Proteome of human HaCaT keratinocytes transfected with a scrambled control oligonucleotide (rows 1–251 of 755)

HaCaT keratinocytes were transfected with a scrambled antisense oligonucleotide. This oligo has the same LNA and 2′-O-methyl, fully phosphorothioate chemistry as the miRNA inhibitors used in the study but targets no known miRNA. These cells were the control for experiments that block miR-146a-5p and miR-29a-3p, two miRNAs raised in diabetic wounds.

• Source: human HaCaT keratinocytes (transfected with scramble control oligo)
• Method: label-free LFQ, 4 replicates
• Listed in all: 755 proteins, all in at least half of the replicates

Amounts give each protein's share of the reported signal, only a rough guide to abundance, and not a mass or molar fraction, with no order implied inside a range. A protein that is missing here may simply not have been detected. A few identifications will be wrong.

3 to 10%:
• H2BC12/H2BC12L
• H4C1

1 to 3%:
• ACTG1
• ALDOA
• ANXA1
• ANXA2/ANXA2P2
• EEF1A1/EEF1A1P5
• ENO1
• GAPDH
• H2AC14/H2AC12/H2AC11/…
• H3C15
• HSPA8
• HSPD1
• KRT14
• KRT5
• KRT8
• LMNA
• PKM
• PPIA

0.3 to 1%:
• AHNAK
• CFL1
• EEF2
• EZR
• FLNA
• H1-4
• H1-5
• H2AC6
• H2BC9/H2BC18
• H3C1/H3-4
• HMGB1
• HNRNPA1/HNRNPA1L3/HNRNPA1L2
• HNRNPA2B1
• HNRNPC
• HNRNPK
• HNRNPM
• HSP90AA1
• HSP90AB1
• HSPA1B/HSPA1A
• HSPA5
• HSPB1
• KRT17
• KRT18
• KRT19
• KRT6A/KRT6C/KRT6B
• KRT7
• MYH9
• NCL
• NME1-NME2
• NPM1
• PDIA3
• PFN1
• PGK1
• PRDX1
• S100A11
• SFN
• TPI1
• TPM3
• TUBA1B
• TUBB4B
• TXN
• YWHAZ

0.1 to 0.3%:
• ACTB
• ACTN4
• ATP5F1A
• ATP5F1B
• CACYBP
• CAVIN1
• CCT2
• DSP
• EEF1B2
• EEF1D
• EEF1G
• EIF4A1
• EIF5A/EIF5A2/EIF5AL1
• ERH
• FLNB
• FSCN1
• GSTP1
• H2BC11
• H3-3A/H3-5
• HINT1
• HNRNPA3
• HNRNPD
• HNRNPU
• HSP90B1
• HSPA9
• HSPE1
• KHSRP
• KRT13
• LASP1
• LDHA
• LMNB1
• MDH2
• MIF
• MYL6
• NAP1L1
• NONO
• P4HB
• PA2G4
• PABPC1
• PCBP1
• PDLIM1
• PGAM1/PGAM4/PGAM2
• PLEC
• PPIB
• PRDX2
• PRDX5
• RAN
• RPL10
• RPL10A
• RPL11
• RPL12
• RPL13
• RPL17
• RPL21
• RPL22
• RPL24
• RPL26/RPL26L1
• RPL27A
• RPL28
• RPL3
• RPL30
• RPL34
• RPL4
• RPL5
• RPL6
• RPL7
• RPL7A
• RPL8
• RPL9
• RPLP1
• RPS10
• RPS11
• RPS12
• RPS13
• RPS14
• RPS16
• RPS17
• RPS18
• RPS19
• RPS2
• RPS20
• RPS21
• RPS23
• RPS25
• RPS26/RPS26P11
• RPS3A
• RPS4X
• RPS5
• RPS6
• RPS7
• RPS8
• SERPINB5
• SERPINH1
• SET
• SFPQ
• SLC25A5
• STIP1
• SYNCRIP
• TAGLN2
• TKT
• TMSB10
• TPT1
• TUBB
• TUFM
• VCP
• YWHAB
• YWHAE

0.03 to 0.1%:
• ADIRF
• AHCY
• ATP5PO
• CALM3/CALM2/CALM1
• CAVIN3
• CBX3
• CCT3
• CCT5
• CCT8
• CLIC1
• COTL1
• CRIP1
• CTNNA1
• DDX21
• DDX39B
• DSTN
• DUT
• EIF3A
• FUBP1
• G3BP1
• GPI
• H1-0
• H2AZ2/H2AZ1
• H3-7
• HNRNPAB
• HNRNPDL
• HNRNPH1
• HSPH1
• ILF3
• JUP
• KRT15
• LDHB
• LIMA1
• MAPRE1
• MATR3
• MDH1
• MSN
• NUDC
• PCNA
• PHB1
• PHGDH
• PRDX6
• PSAT1
• PSMA7
• RANBP1
• RPL14
• RPL15
• RPL18
• RPL18A
• RPL19
• RPL23
• RPL23A
• RPL31
• RPL32
• RPL35
• RPL35A
• RPL36
• RPLP2
• RPS24
• RPS27
• RPS27A/UBC
• RPS28
• RPS29
• RPS3
• RPSA
• SERBP1
• SERPINB2
• SNRPD3
• SNU13
• SRP14
• SRSF3
• SSB
• TALDO1
• TBCA
• TMSB4X
• TPD52L2
• TPM4
• TRIM29
• TXNDC17
• VCL
• VDAC2
• XRCC6
• YWHAQ

Core histones, actin and glycolytic enzymes lead the list, with basal keratins KRT14 and KRT5 and the chaperone HSC70 also near the top. This is a typical proliferating epithelial cell profile.